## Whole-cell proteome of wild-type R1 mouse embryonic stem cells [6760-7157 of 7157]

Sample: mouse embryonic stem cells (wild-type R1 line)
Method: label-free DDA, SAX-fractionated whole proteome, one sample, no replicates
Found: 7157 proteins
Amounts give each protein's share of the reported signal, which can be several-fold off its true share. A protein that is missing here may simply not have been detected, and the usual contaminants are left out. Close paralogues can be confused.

Adam19 (Disintegrin and metalloproteinase domain-containing protein 19): 1.3 ppm; Fbxl14 (F-box/LRR-repeat protein 14): 1.3 ppm; Adam9 (Disintegrin and metalloproteinase domain-containing protein 9): 1.3 ppm; Trappc10 (Trafficking protein particle complex subunit 10): 1.3 ppm; B4galt1 (Beta-1,4-galactosyltransferase 1): 1.3 ppm; Fbxo25 (F-box only protein 25): 1.3 ppm; Hacl1 (2-hydroxyacyl-CoA lyase 1): 1.3 ppm; Poc5 (Centrosomal protein POC5): 1.3 ppm; Tmem102 (Transmembrane protein 102): 1.3 ppm; Tfap4 (Activator protein 4): 1.3 ppm; Lysmd2 (LysM and putative peptidoglycan-binding domain-containing protein 2): 1.3 ppm; Fgf4 (Fibroblast growth factor 4): 1.3 ppm; Hcfc2 (Host cell factor 2): 1.3 ppm; Zic5 (Zinc finger protein ZIC 5): 1.3 ppm.
Tpst2 (Protein-tyrosine sulfotransferase 2): 1.3 ppm; Plekha3 (Pleckstrin homology domain-containing family A member 3): 1.3 ppm; Nf1 (Neurofibromin): 1.3 ppm; Chst12 (Carbohydrate sulfotransferase 12): 1.3 ppm; Spp1 (Osteopontin): 1.3 ppm; Rnf34 (E3 ubiquitin-protein ligase RNF34): 1.3 ppm; Pank3 (Pantothenate kinase 3): 1.2 ppm; Dennd5a (DENN domain-containing protein 5A): 1.2 ppm; Pvr (Cd155): 1.2 ppm; Chrac1 (Chromatin accessibility complex protein 1): 1.2 ppm; Acox3 (Peroxisomal acyl-coenzyme A oxidase 3): 1.2 ppm; Zbtb1 (Zinc finger and BTB domain-containing protein 1): 1.2 ppm; Znhit2 (Zinc finger HIT domain-containing protein 2): 1.2 ppm; Foxred2 (FAD-dependent oxidoreductase domain-containing protein 2): 1.2 ppm.
Fam107b (Protein FAM107B): 1.2 ppm; Aunip (Aurora kinase A- and ninein-interacting protein): 1.2 ppm; Q8C3W1 (Uncharacterized protein C1orf198 homolog): 1.2 ppm; Mtmr1 (Phosphatidylinositol-3-phosphate phosphatase MTMR1): 1.2 ppm; Armc7 (Armadillo repeat-containing protein 7): 1.2 ppm; Osbpl10 (Oxysterol-binding protein-related protein 10): 1.2 ppm; Nfia (Nuclear factor 1 A-type): 1.2 ppm; Gpsm1 (G-protein-signaling modulator 1): 1.2 ppm; Pcgf5 (Polycomb group RING finger protein 5): 1.2 ppm; Wdr54 (WD repeat-containing protein 54): 1.2 ppm; Rdh14 (Retinol dehydrogenase 14): 1.2 ppm; Atp2c1 (Calcium-transporting ATPase type 2C member 1): 1.2 ppm; Ipp (Actin-binding protein IPP): 1.2 ppm; Ufsp1 (Ufm1-specific protease 1): 1.2 ppm.
Dusp6 (Dual specificity protein phosphatase 6): 1.2 ppm; Aida (Axin interactor, dorsalization-associated protein): 1.2 ppm; Epc1 (Enhancer of polycomb homolog 1): 1.2 ppm; Sema4d (Semaphorin-4D): 1.2 ppm; Ddx43 (RNA helicase): 1.2 ppm; B9d2 (B9 domain-containing protein 2): 1.2 ppm; Tbccd1 (TBCC domain-containing protein 1): 1.2 ppm; Fam241b (Protein FAM241B): 1.2 ppm; Tmem248 (Transmembrane protein 248): 1.2 ppm; Dtx2 (Probable E3 ubiquitin-protein ligase DTX2): 1.2 ppm; Mtnap1 (Mitochondrial nucleoid-associated protein 1): 1.2 ppm; Klf3 (Krueppel-like factor 3): 1.2 ppm; Edem2 (ER degradation-enhancing alpha-mannosidase-like protein 2): 1.2 ppm; Ap4s1 (AP-4 complex subunit sigma-1): 1.2 ppm.
Ralgapa1 (Ral GTPase-activating protein subunit alpha-1): 1.2 ppm; Klf16 (Krueppel-like factor 16): 1.2 ppm; Stambp (STAM-binding protein): 1.2 ppm; Slc67a1 (Solute carrier family 22 member 18): 1.2 ppm; Syvn1 (E3 ubiquitin-protein ligase synoviolin): 1.2 ppm; Wdr90 (WD repeat-containing protein 90): 1.2 ppm; Tgfbr1 (Receptor protein serine/threonine kinase): 1.2 ppm; Pigb (GPI alpha-1,2-mannosyltransferase 3): 1.2 ppm; Sco2 (Protein SCO2 homolog, mitochondrial): 1.2 ppm; Cpeb2/Cpeb3 (Cytoplasmic polyadenylation element-binding protein 2): 1.2 ppm; Ppp4r4 (Serine/threonine-protein phosphatase 4 regulatory subunit 4): 1.2 ppm; Dtx3 (Probable E3 ubiquitin-protein ligase DTX3): 1.2 ppm; Cnot6l (CCR4-NOT transcription complex subunit 6-like): 1.2 ppm; Q8C708 (Transmembrane protein C16orf54 homolog): 1.2 ppm.
Chsy1 (Chondroitin sulfate synthase 1): 1.2 ppm; Rasip1 (Ras-interacting protein 1): 1.2 ppm; Map3k2 (Mitogen-activated protein kinase kinase kinase 2): 1.2 ppm; Suv39h1 (Histone-lysine N-methyltransferase SUV39H1): 1.2 ppm; Cplane1 (Ciliogenesis and planar polarity effector 1): 1.2 ppm; Cdk10 (Cyclin-dependent kinase 10): 1.2 ppm; Btbd9 (BTB/POZ domain-containing protein 9): 1.2 ppm; Lacc1 (Purine nucleoside phosphorylase LACC1): 1.2 ppm; Slc25a16 (Solute carrier family 25 member 16): 1.2 ppm; Cox6b2 (Cytochrome c oxidase subunit 6B2): 1.1 ppm; Dhdds (Dehydrodolichyl diphosphate synthase complex subunit Dhdds): 1.1 ppm; Gm35315 (Predicted gene, 35315): 1.1 ppm; Lin54 (Protein lin-54 homolog): 1.1 ppm; Mrm2 (rRNA methyltransferase 2, mitochondrial): 1.1 ppm.
Tbrg1 (Transforming growth factor beta regulator 1): 1.1 ppm; Ptk2b (Protein-tyrosine kinase 2-beta): 1.1 ppm; Slc20a1 (Sodium-dependent phosphate transporter 1): 1.1 ppm; Tbc1d9b (TBC1 domain family member 9B): 1.1 ppm; Glt8d1 (Glycosyltransferase 8 domain-containing protein 1): 1.1 ppm; Arel1 (Apoptosis-resistant E3 ubiquitin protein ligase 1): 1.1 ppm; Wfs1 (Wolframin): 1.1 ppm; Ppcdc (Phosphopantothenoylcysteine decarboxylase): 1.1 ppm; Piga (Phosphatidylinositol N-acetylglucosaminyltransferase subunit A): 1.1 ppm; Abhd14a (Protein ABHD14A): 1.1 ppm; Cdt1 (DNA replication factor Cdt1): 1.1 ppm; Dcxr (L-xylulose reductase): 1.1 ppm; E2f7 (Transcription factor E2F7): 1.1 ppm; Elf3 (ETS-related transcription factor Elf-3): 1.1 ppm.
Hddc3 (Guanosine-3',5'-bis(diphosphate) 3'-pyrophosphohydrolase MESH1): 1.1 ppm; Bmp2k (BMP-2-inducible protein kinase): 1.1 ppm; Zcrb1 (Zinc finger CCHC-type and RNA-binding motif-containing protein 1): 1.1 ppm; Efcab7 (EF-hand calcium-binding domain-containing protein 7): 1.1 ppm; Rad51d (DNA repair protein RAD51 homolog 4): 1.1 ppm; Ralgapa2 (Ral GTPase-activating protein subunit alpha-2): 1.1 ppm; Tead2 (Transcriptional enhancer factor TEF-4): 1.1 ppm; Zfp64 (Zinc finger protein 64): 1.1 ppm; Tbc1d32 (Protein broad-minded): 1.1 ppm; Dcaf5 (DDB1- and CUL4-associated factor 5): 1.1 ppm; Znf865 (Zinc finger protein 865): 1.1 ppm; Slc2a8 (Solute carrier family 2, facilitated glucose transporter member 8): 1.1 ppm; Casp7 (Caspase-7): 1.1 ppm; Taok2 (Serine/threonine-protein kinase TAO2): 1.1 ppm.
Clcn7 (H(+)/Cl(-) exchange transporter 7): 1.1 ppm; Axin1 (Axin-1): 1.1 ppm; Lyrm4 (LYR motif-containing protein 4): 1.1 ppm; Rnf115 (E3 ubiquitin-protein ligase RNF115): 1.1 ppm; Rc3h2 (Roquin-2): 1.1 ppm; Cdh3 (Cadherin-3): 1.1 ppm; Zc3h12a (Endoribonuclease ZC3H12A): 1.1 ppm; Atf7 (Cyclic AMP-dependent transcription factor ATF-7): 1.1 ppm; Nck2 (Cytoplasmic protein NCK2): 1.1 ppm; Abhd1 (Protein ABHD1): 1.1 ppm; Mettl25 (Probable methyltransferase-like protein 25): 1.1 ppm; Pptc7 (Protein phosphatase PTC7 homolog): 1.1 ppm; Fcho1 (F-BAR domain only protein 1): 1 ppm; Napepld (N-acyl-phosphatidylethanolamine-hydrolyzing phospholipase D): 1 ppm.
Lxn (Latexin): 1 ppm; Dipk1b (Divergent protein kinase domain 1B): 1 ppm; Dglucy (D-glutamate cyclase, mitochondrial): 1 ppm; Fam210a (Protein FAM210A): 1 ppm; Ssh1 (Protein phosphatase Slingshot homolog 1): 1 ppm; Lhpp (Phospholysine phosphohistidine inorganic pyrophosphate phosphatase): 1 ppm; Abhd16a (Phosphatidylserine lipase ABHD16A): 1 ppm; Reep5 (Receptor expression-enhancing protein): 1 ppm; Ccnf (Cyclin-F): 1 ppm; Msantd3 (Myb/SANT-like DNA-binding domain-containing protein 3): 1 ppm; Mcm9 (DNA helicase MCM9): 1 ppm; TCAIM (T-cell activation inhibitor, mitochondrial): 1 ppm; Rb1 (Retinoblastoma-associated protein): 1 ppm; Cfap410 (Cilia- and flagella-associated protein 410): 1 ppm.
Serpini1 (Neuroserpin): 1 ppm; Pimreg (Protein PIMREG): 1 ppm; Fam89b (Leucine repeat adapter protein 25): 1 ppm; Stim2 (Stromal interaction molecule 2): 1 ppm; Tmem192 (Transmembrane protein 192): 1 ppm; Mapk11 (Mitogen-activated protein kinase 11): 1 ppm; Nktr (NK-tumor recognition protein): 1 ppm; Foxr2 (Forkhead box protein R2): 1 ppm; Thumpd2 (U6 snRNA (guanine-N(2))-methyltransferase THUMPD2): 1 ppm; Arhgef12 (Rho guanine nucleotide exchange factor 12): 1 ppm; Cpd (Carboxypeptidase D): 1 ppm; Dmtf1 (Cyclin-D-binding Myb-like transcription factor 1): 1 ppm; Slc5a6 (Sodium-dependent multivitamin transporter): 1 ppm; Tmem242 (Transmembrane protein 242): 1 ppm.
Zfp1 (Zinc finger protein 1): 0.99 ppm; Fem1c (Protein fem-1 homolog C): 0.99 ppm; Casz1 (Zinc finger protein castor homolog 1): 0.99 ppm; Sat2 (Thialysine N-epsilon-acetyltransferase): 0.98 ppm; Rap2a (Ras-related protein Rap-2a): 0.98 ppm; Taf4b (Transcription initiation factor TFIID subunit 4B): 0.98 ppm; Zfp383 (Zinc finger protein 383): 0.98 ppm; Snx29 (Sorting nexin-29): 0.98 ppm; Rgp1 (RAB6A-GEF complex partner protein 2): 0.97 ppm; Prdm1 (PR domain zinc finger protein 1): 0.97 ppm; Tagln (Transgelin): 0.97 ppm; Usp42 (Ubiquitin carboxyl-terminal hydrolase 42): 0.97 ppm; Katnal1 (Katanin p60 ATPase-containing subunit A-like 1): 0.97 ppm; Herpud1 (Homocysteine-responsive endoplasmic reticulum-resident ubiquitin-like domain member 1 protein): 0.97 ppm.
Lmbrd2 (G-protein coupled receptor-associated protein LMBRD2): 0.97 ppm; Actmap (Actin maturation protease): 0.97 ppm; Rbbp8 (DNA endonuclease RBBP8): 0.96 ppm; Hps1 (BLOC-3 complex member HPS1): 0.96 ppm; Maskbp3 (Multiple ankyrin repeats single KH domain binding protein 3): 0.96 ppm; Cdc25c (M-phase inducer phosphatase 3): 0.96 ppm; Spred2 (Sprouty-related, EVH1 domain-containing protein 2): 0.96 ppm; Kmt5a (N-lysine methyltransferase KMT5A): 0.96 ppm; Zik1 (Zinc finger protein interacting with ribonucleoprotein K): 0.95 ppm; Bbs1 (BBSome complex member BBS1): 0.95 ppm; Ildr1 (Immunoglobulin-like domain-containing receptor 1): 0.95 ppm; Slain1 (SLAIN motif-containing protein 1): 0.94 ppm; Lmf1 (Lipase maturation factor 1): 0.94 ppm; Dhrs11 (Dehydrogenase/reductase SDR family member 11): 0.94 ppm.
Znhit1 (Zinc finger HIT domain-containing protein 1): 0.94 ppm; Mymx (Protein myomixer): 0.94 ppm; Tmc6 (Transmembrane channel-like protein 6): 0.94 ppm; Rfx5 (DNA-binding protein Rfx5): 0.94 ppm; Ablim3 (Actin-binding LIM protein 3): 0.94 ppm; Ebag9 (Receptor-binding cancer antigen expressed on SiSo cells): 0.93 ppm; Zbtb10 (Zinc finger and BTB domain containing 10): 0.93 ppm; Rasal1 (RasGAP-activating-like protein 1): 0.93 ppm; Rabgap1l (Rab GTPase-activating protein 1-like): 0.93 ppm; Dok1 (Docking protein 1): 0.93 ppm; Apex2 (DNA-(apurinic or apyrimidinic site) endonuclease 2): 0.93 ppm; Slc6a8 (Sodium- and chloride-dependent creatine transporter 1): 0.92 ppm; Znf691 (Zinc finger protein 691): 0.92 ppm; Usf2 (Upstream stimulatory factor 2): 0.92 ppm.
Rassf3 (Ras association domain-containing protein 3): 0.91 ppm; Flywch1 (FLYWCH-type zinc finger-containing protein 1): 0.91 ppm; Zfp597 (Zinc finger protein 597): 0.91 ppm; Jak1 (Tyrosine-protein kinase JAK1): 0.91 ppm; Dnm1 (Dynamin-1): 0.91 ppm; Zfand2b (AN1-type zinc finger protein 2B): 0.91 ppm; Homer3 (Homer protein homolog 3): 0.9 ppm; Slc25a28 (Mitoferrin-2): 0.9 ppm; Nr2c2 (Nuclear receptor subfamily 2 group C member 2): 0.9 ppm; Akap7 (A-kinase anchor protein 7 isoform gamma): 0.9 ppm; Retreg2 (Reticulophagy regulator 2): 0.9 ppm; Skil (Ski-like protein): 0.89 ppm; Tubb4a (Tubulin beta-4A chain): 0.89 ppm; Tctn1 (Tectonic-1): 0.89 ppm.
Usp40 (Ubiquitin carboxyl-terminal hydrolase 40): 0.89 ppm; Arb2a (Cotranscriptional regulator ARB2A): 0.89 ppm; Gpr108 (Protein GPR108): 0.89 ppm; Erbin (Erbin): 0.88 ppm; Mbnl2/Mbnl1 (Muscleblind-like protein 2): 0.88 ppm; Brf1 (Transcription factor IIIB 90 kDa subunit): 0.88 ppm; Tnk1 (Non-receptor tyrosine-protein kinase TNK1): 0.87 ppm; Armc5 (Armadillo repeat-containing protein 5): 0.87 ppm; Aste1 (Single-strand DNA endonuclease ASTE1): 0.87 ppm; Ccdc136 (Coiled-coil domain-containing protein 136): 0.87 ppm; Fbxl8 (F-box/LRR-repeat protein 8): 0.87 ppm; Fam83h (Protein FAM83H): 0.87 ppm; Pias3 (E3 SUMO-protein ligase PIAS3): 0.86 ppm; Tmeff1 (Tomoregulin-1): 0.86 ppm.
Fry (Protein furry homolog): 0.86 ppm; Naa11 (N-alpha-acetyltransferase 11): 0.86 ppm; Gpr107 (Protein GPR107): 0.86 ppm; Dnase2 (Deoxyribonuclease-2-alpha): 0.85 ppm; Prr14 (Proline-rich protein 14): 0.85 ppm; Pomgnt1 (Protein O-linked-mannose beta-1,2-N-acetylglucosaminyltransferase 1): 0.85 ppm; Cenpb (Major centromere autoantigen B): 0.84 ppm; Ttc12 (Tetratricopeptide repeat protein 12): 0.84 ppm; Ttc8 (Tetratricopeptide repeat protein 8): 0.84 ppm; Heca (Hdc homolog, cell cycle regulator): 0.84 ppm; Kctd10 (BTB/POZ domain-containing adapter for CUL3-mediated RhoA degradation protein 3): 0.83 ppm; Stat5a (Signal transducer and activator of transcription 5A): 0.83 ppm; Gramd1b (Protein Aster-B): 0.82 ppm; Stk35 (Serine/threonine-protein kinase 35): 0.81 ppm.
Tspan31 (Tetraspanin-31): 0.81 ppm; Daglb (Diacylglycerol lipase-beta): 0.8 ppm; Nudt16 (U8 snoRNA-decapping enzyme): 0.8 ppm; Uspl1 (SUMO-specific isopeptidase USPL1): 0.8 ppm; Pon2 (Serum paraoxonase/arylesterase 2): 0.8 ppm; Setd1b (Histone-lysine N-methyltransferase SETD1B): 0.8 ppm; Poglut3 (Protein O-glucosyltransferase 3): 0.8 ppm; Cep128 (Centrosomal protein of 128 kDa): 0.79 ppm; Srebf2 (Sterol regulatory element-binding protein 2): 0.79 ppm; Klf2 (Krueppel-like factor 2): 0.79 ppm; Phlda3 (Pleckstrin homology-like domain family A member 3): 0.79 ppm; Crtc2 (CREB-regulated transcription coactivator 2): 0.78 ppm; Mon1b (Vacuolar fusion protein MON1 homolog B): 0.78 ppm; Rims3 (Regulating synaptic membrane exocytosis protein 3): 0.78 ppm.
Rbm48 (RNA-binding protein 48): 0.78 ppm; Rab3b (Ras-related protein Rab-3B): 0.77 ppm; Znf445 (Zinc finger protein 445): 0.77 ppm; Znf652 (Zinc finger protein 652): 0.77 ppm; PcgF3 (Polycomb group RING finger protein 3): 0.76 ppm; Xaf1 (XIAP-associated factor 1): 0.76 ppm; Ttpa (Alpha-tocopherol transfer protein): 0.76 ppm; Srf (Serum response factor): 0.76 ppm; Mfsd5 (Molybdate-anion transporter): 0.75 ppm; Zxdc (Zinc finger protein ZXDC): 0.75 ppm; Pex26 (Peroxisome assembly protein 26): 0.75 ppm; Rfxap (Regulatory factor X-associated protein): 0.75 ppm; Prdm14 (PR domain zinc finger protein 14): 0.75 ppm; Mterf2 (Transcription termination factor 2, mitochondrial): 0.74 ppm.
Bbs2 (BBSome complex member BBS2): 0.74 ppm; Kif1a (Kinesin-like protein KIF1A): 0.74 ppm; Enc1 (Ectoderm-neural cortex protein 1): 0.74 ppm; Cadm4 (Cell adhesion molecule 4): 0.74 ppm; Chd5 (Chromodomain-helicase-DNA-binding protein 5): 0.73 ppm; Mrtfa (Myocardin-related transcription factor A): 0.73 ppm; Tbc1d4 (TBC1 domain family member 4): 0.73 ppm; Fndc3b (Fibronectin type III domain-containing protein 3B): 0.73 ppm; Exoc3l1 (Exocyst complex component 3-like protein): 0.7 ppm; Phldb1 (Pleckstrin homology-like domain family B member 1): 0.7 ppm; Pomt2 (Protein O-mannosyl-transferase 2): 0.7 ppm; Ercc8 (DNA excision repair protein ERCC-8): 0.7 ppm; Klf10 (Krueppel-like factor 10): 0.69 ppm; Ocln (Occludin): 0.69 ppm.
Dnal1 (Dynein axonemal light chain 1): 0.69 ppm; Mterf1a/Mterf1b (Transcription termination factor 1a, mitochondrial): 0.69 ppm; Ikbip (Inhibitor of nuclear factor kappa-B kinase-interacting protein): 0.68 ppm; Mospd3 (Motile sperm domain-containing protein 3): 0.68 ppm; Prex1 (Phosphatidylinositol 3,4,5-trisphosphate-dependent Rac exchanger 1 protein): 0.68 ppm; Ell3 (RNA polymerase II elongation factor ELL3): 0.68 ppm; Ptp4a3 (Protein tyrosine phosphatase type IVA 3): 0.67 ppm; Rusf1 (RUS family member 1): 0.67 ppm; Troap (Tastin): 0.67 ppm; Zcchc17 (Zinc finger CCHC domain-containing protein 17): 0.66 ppm; Znf507 (Zinc finger protein 507): 0.66 ppm; Q8VE95 (UPF0598 protein C8orf82 homolog): 0.66 ppm; Trerf1 (Transcriptional-regulating factor 1): 0.66 ppm; Slc19a1 (Reduced folate transporter): 0.65 ppm.
Prkcz (Protein kinase C zeta type): 0.65 ppm; Gli1 (Zinc finger protein GLI1): 0.65 ppm; Sirt3 (NAD-dependent protein deacetylase sirtuin-3): 0.64 ppm; Ankrd50 (Ankyrin repeat domain 50): 0.64 ppm; Dclre1c (Protein artemis): 0.64 ppm; Gpr89 (Golgi pH regulator): 0.64 ppm; Hsd3b7 (3 beta-hydroxysteroid dehydrogenase type 7): 0.63 ppm; Clip2 (CAP-Gly domain-containing linker protein 2): 0.63 ppm; Lzts2 (Leucine zipper putative tumor suppressor 2): 0.63 ppm; Bach1 (Transcription regulator protein BACH1): 0.62 ppm; Abhd6 (Monoacylglycerol lipase ABHD6): 0.62 ppm; Sowahc (Ankyrin repeat domain-containing protein SOWAHC): 0.62 ppm; Zbtb7a (Zinc finger and BTB domain-containing protein 7A): 0.62 ppm; Dtl (Denticleless protein homolog): 0.62 ppm.
Dcp1b (mRNA-decapping enzyme 1B): 0.62 ppm; Eng (Endoglin): 0.62 ppm; Steap2 (Metalloreductase STEAP2): 0.61 ppm; Psmb9 (Proteasome subunit beta type-9): 0.61 ppm; Pou3f1/Pou3f4/Pou3f2/… (POU domain, class 3, transcription factor 1): 0.61 ppm; Stk40 (Serine/threonine-protein kinase 40): 0.61 ppm; Oas1a (2'-5'-oligoadenylate synthase 1A): 0.61 ppm; Dtna (Dystrobrevin alpha): 0.61 ppm; Nudt22 (Uridine diphosphate glucose pyrophosphatase NUDT22): 0.61 ppm; Rhbdf1 (Inactive rhomboid protein 1): 0.6 ppm; Relb (Transcription factor RelB): 0.59 ppm; Rad52 (DNA repair protein RAD52 homolog): 0.59 ppm; Rfx3 (Transcription factor RFX3): 0.59 ppm; Hspa12a (Heat shock 70 kDa protein 12A): 0.58 ppm.
Dpy19l3 (Protein C-mannosyl-transferase DPY19L3): 0.58 ppm; Ank2 (Ankyrin-2): 0.57 ppm; Ehhadh (Peroxisomal bifunctional enzyme): 0.56 ppm; Abhd5 (1-acylglycerol-3-phosphate O-acyltransferase ABHD5): 0.55 ppm; Sdcbp2 (Syntenin-2): 0.55 ppm; Trappc6a (Trafficking protein particle complex subunit 6A): 0.55 ppm; Dynlt2b (Dynein light chain Tctex-type protein 2B): 0.54 ppm; Sirt7 (NAD-dependent protein deacetylase sirtuin-7): 0.54 ppm; Maml1 (Mastermind-like protein 1): 0.54 ppm; Dusp14 (Dual specificity protein phosphatase 14): 0.54 ppm; Rpgr (X-linked retinitis pigmentosa GTPase regulator): 0.53 ppm; Akap17b (A-kinase anchor protein 17B): 0.53 ppm; Etaa1 (Ewing's tumor-associated antigen 1 homolog): 0.52 ppm; Notch3 (Neurogenic locus notch homolog protein 3): 0.52 ppm.
Kdm6b (Lysine-specific demethylase 6B): 0.51 ppm; Klf12 (Krueppel-like factor 12): 0.51 ppm; Inpp4a (Inositol polyphosphate-4-phosphatase type I A): 0.51 ppm; Hsf2 (Heat shock factor protein 2): 0.51 ppm; Zfp985 (Predicted gene, OTTMUSG00000010673): 0.5 ppm; Bcl2l11 (Bcl-2-like protein 11): 0.5 ppm; Tcf12 (Transcription factor 12): 0.5 ppm; Ddc (Aromatic-L-amino-acid decarboxylase): 0.5 ppm; Rnf170 (E3 ubiquitin-protein ligase RNF170): 0.49 ppm; Mt1 (Metallothionein-1): 0.48 ppm; Ybx2 (Y box protein 2): 0.48 ppm; Gtf3a (Transcription factor IIIA): 0.48 ppm; Zbed4 (Zinc finger BED domain-containing protein 4): 0.47 ppm; Rev1 (DNA repair protein REV1): 0.46 ppm.
Mllt6 (Myeloid/lymphoid or mixed-lineage leukemia; translocated to, 6): 0.45 ppm; Klhl20 (Kelch-like protein 20): 0.43 ppm; Clcn2 (Chloride channel protein 2): 0.43 ppm; Tfpi (Tissue factor pathway inhibitor): 0.43 ppm; Elmo3 (Engulfment and cell motility protein 3): 0.43 ppm; Mmrn2 (Multimerin-2): 0.42 ppm; Mmachc (Cyanocobalamin reductase / alkylcobalamin dealkylase): 0.42 ppm; Slc30a9 (Proton-coupled zinc antiporter SLC30A9, mitochondrial): 0.42 ppm; Znf639 (Zinc finger protein 639): 0.42 ppm; Bicra (BRD4-interacting chromatin-remodeling complex-associated protein): 0.41 ppm; Mynn (Myoneurin): 0.41 ppm; Tmem67 (Meckelin): 0.41 ppm; Ormdl1 (ORM1-like protein 1): 0.4 ppm; Slc25a35 (Solute carrier family 25 member 35): 0.4 ppm.
Lrig2 (Leucine-rich repeats and immunoglobulin-like domains protein 2): 0.4 ppm; Tspyl2 (Testis-specific Y-encoded-like protein 2): 0.39 ppm; Sall3 (Sal-like protein 3): 0.39 ppm; Pygo2 (Pygopus 2): 0.37 ppm; Jam3 (Junctional adhesion molecule C): 0.37 ppm; Myo1g (Unconventional myosin-Ig): 0.36 ppm; Zfp975 (Predicted gene, EG434179): 0.36 ppm; Kidins220 (Kinase D-interacting substrate of 220 kDa): 0.36 ppm; Armcx5 (Armadillo repeat-containing X-linked protein 5): 0.35 ppm; Slc25a19 (Mitochondrial thiamine pyrophosphate carrier): 0.35 ppm; Gm14401 (Predicted gene 14401): 0.34 ppm; Fam117a (Protein FAM117A): 0.34 ppm; Des (Desmin): 0.33 ppm; Slc12a6 (Solute carrier family 12 member 6): 0.33 ppm.
Vash2 (Tubulinyl-Tyr carboxypeptidase 2): 0.31 ppm; Foxd3/Foxd4/Foxd1/… (Forkhead box protein D3): 0.31 ppm; Tcf7l1 (Transcription factor 7-like 1): 0.3 ppm; Cdkn2d (Cyclin-dependent kinase 4 inhibitor D): 0.29 ppm; Gsdma2 (Gasdermin-A2): 0.28 ppm; Nherf2 (Na(+)/H(+) exchange regulatory cofactor NHE-RF2): 0.28 ppm; Nfatc2 (Nuclear factor of activated T-cells, cytoplasmic 2): 0.27 ppm; Dennd1a (DENN domain-containing protein 1A): 0.25 ppm; Phlpp2 (PH domain leucine-rich repeat-containing protein phosphatase 2): 0.25 ppm; Fundc1 (FUN14 domain-containing protein 1): 0.25 ppm; Ccdc71l (Coiled-coil domain containing 71 like): 0.24 ppm; Card10 (Caspase recruitment domain-containing protein 10): 0.24 ppm; Golga1 (Golgin subfamily A member 1): 0.21 ppm; Elavl4 (ELAV-like protein 4): 0.18 ppm.
Hps6 (BLOC-2 complex member HPS6): 0.17 ppm; Ap3b2 (AP-3 complex subunit beta-2): 0.16 ppm; Ccdc71 (Coiled-coil domain-containing protein 71): 0.14 ppm; Mon1a (Vacuolar fusion protein MON1 homolog A): 0.11 ppm; Trafd1 (TRAF-type zinc finger domain-containing protein 1): 0.11 ppm; Atp8b2 (Phospholipid-transporting ATPase ID): 0.1 ppm.